Title: Rpl35 (Large ribosomal subunit protein uL29) in Rattus norvegicus

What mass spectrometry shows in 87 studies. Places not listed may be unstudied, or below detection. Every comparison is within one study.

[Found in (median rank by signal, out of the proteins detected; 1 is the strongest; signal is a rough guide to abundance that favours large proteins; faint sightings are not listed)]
- glomerulus [#57 of 6200 (1 study)]
- kidney tubules [#63 of 5900 (1 study)]
- submandibular gland [#140 of 4700 (1 study)]
- cultured neuronal cells [#160 of 6300 (1 study)]
- heart primordium [#180 of 7200 (1 study)]
- primitive heart tube [#260 of 7100 (1 study)]
- bone marrow mesenchymal stromal cells [#330 of 7300 (1 study)]
- atrial cardiomyocytes [#270 of 4400 (1 study)]
- spleen [#220 of 2600 (1 study)]
- testis [#230 of 3000 (4 studies, 220 to 390)]
- INS-1 832/13 cells [#260 of 3200 (1 study)]
- lung [#300 of 3900 (2 studies, 270 to 330)]
- INS-1 cells [#360 of 5000 (1 study)]
- skeletal muscle [#280 of 2600 (2 studies, 270 to 290)]
- INS-1E cells [#530 of 6300 (2 studies, 180 to 880)]
- kidney [#400 of 2900 (5 studies, 360 to 890)]
- primary hepatocytes [#370 of 2200 (1 study)]
- skin [#270 of 780 (1 study)]
- heart [#640 of 4200 (9 studies, middle half 480 to 980)]
- oligodendrocyte precursor cells [#570 of 3400 (1 study)]
- PC12 cells [#680 of 3600 (3 studies, 400 to 700)]
- spermatids [#770 of 4200 (1 study)]
- Sertoli cells [#800 of 4400 (1 study)]
- cardiomyocytes [#770 of 3500 (4 studies, 620 to 1700)]
- spermatocytes [#900 of 4300 (1 study)]
- cardiac fibroblasts [#720 of 2800 (1 study)]
- C6 cells [#510 of 1300 (1 study)]
- muscle [#580 of 1400 (1 study)]
- ovary [#780 of 2400 (1 study)]
- liver [#920 of 3300 (11 studies, middle half 430 to 1100)]
- bronchoalveolar lavage fluid [#550 of 1100 (1 study)]
- brain [#900 of 2800 (7 studies, 510 to 1600)]
- medial amygdala [#1200 of 4500 (1 study)]
- left ventricle [#1300 of 5400 (1 study)]
- cerebellum molecular layer [#1300 of 5100 (1 study)]
- lateral septum [#1200 of 3800 (1 study)]
- cerebral cortex [#1200 of 3900 (1 study)]
- heart left ventricle [#1100 of 3400 (3 studies, 940 to 1800)]
- heart ventricle [#940 of 2100 (1 study)]
- cerebellar white matter [#1400 of 4900 (1 study)]
- frontal cortex [#1600 of 5800 (2 studies, 1500 to 1600)]
- right atrium [#1600 of 5700 (1 study)]
- RCS cells [#1300 of 3400 (1 study)]
- left atrium [#1700 of 5600 (1 study)]
- right ventricle [#1700 of 5300 (1 study)]
- cortical neurons [#1600 of 4700 (1 study)]
- cardiomyocyte-neuron co-culture [#1200 of 2500 (1 study)]
- trigeminal ganglion [#1800 of 4800 (1 study)]
- prostate [#1600 of 3900 (1 study)]
- spinal cord [#2100 of 5500 (4 studies, 440 to 4900)]
- cochlea [#1300 of 2000 (1 study)]
- hippocampus [#2000 of 4800 (7 studies, 470 to 3400)]
- neocortex [#1700 of 3300 (1 study)]
- nucleus accumbens [#2500 of 5900 (2 studies, 1800 to 3300)]
- medial prefrontal cortex [#2500 of 4500 (1 study)]
- neurointermediate lobe of pituitary [#3800 of 7000 (1 study)]

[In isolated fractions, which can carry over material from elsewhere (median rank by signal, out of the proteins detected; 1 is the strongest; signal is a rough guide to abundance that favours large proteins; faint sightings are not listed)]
- INS-1E cells, nucleus [#63 of 9300 (1 study)]
- INS-1E cells, membranes [#110 of 9300 (1 study)]
- INS-1E cells, cytoplasm [#330 of 6800 (1 study)]
- spermatids, manchette [#180 of 1700 (1 study)]
- liver, microsomes [#370 of 5400 (1 study)]
- brain, synaptic vesicles [#350 of 3200 (1 study)]
- right ventricle, mitochondria [#560 of 2500 (1 study)]
- NCI-H358 cells in decellularized lung scaffold, extracellular matrix extract (Homo sapiens with Rattus norvegicus) [#820 of 3000 (1 study)]
- L6 myoblasts, membranes [#1300 of 6200 (1 study)]
- frontal cortex, synaptosomes [#2000 of 6700 (1 study)]

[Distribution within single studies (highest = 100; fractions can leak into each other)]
- liver 100, skeletal muscle 60, spleen 58, testis 55, down to heart 31
- fractions of INS-1E cells: nucleus 100, membranes 36, whole 27, cytoplasm 19

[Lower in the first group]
- nanoceria vs untreated, in rat H9c2 myoblast cells: 1.9x (n=3)
- 3 days of differentiation vs undifferentiated myoblasts, in membrane-enriched fraction of rat L6 myoblast cell line differentiated into myotubes: 1.5x (n=3)
- 7-day myotubes vs undifferentiated myoblasts, in membrane-enriched fraction of rat L6 myoblast cell line differentiated into myotubes: 1.3x (n=3)

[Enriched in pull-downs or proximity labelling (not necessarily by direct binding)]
- Lys63-ubiquitin pull-down vs control pull-down, in pull-downs from primary rat cortical neuron cultures: 13x (n=3)
- Cypher-BioID2 pull-down vs BioID2 alone, in streptavidin pull-downs of biotinylated proteins from neonatal rat ventricular cardiomyocytes expressing BioID2: 2.7x (n=3)

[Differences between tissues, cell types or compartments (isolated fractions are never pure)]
- defect callus with scaffold vs contralateral bone, diabetic rats, 21 days, in femoral bone tissue of rats: 2.3x higher (n=4)
- cytoplasm vs total lysate, in Rattus norvegicus INS-1E cells: 1.8x lower (n=3)
- nucleus vs total lysate, in Rattus norvegicus INS-1E cells: 3.6x higher (n=3)
- liver vs brain, in Rattus norvegicus: 2.9x higher (n=8, technical repeats)
- skeletal muscle vs liver, both fresh frozen, in Rattus norvegicus: 3.6x lower (n=4)
- skeletal muscle vs heart, in Rattus norvegicus: 2.2x higher (n=8, technical repeats)
- testis vs liver, both fresh frozen, in Rattus norvegicus: 1.8x lower (n=4)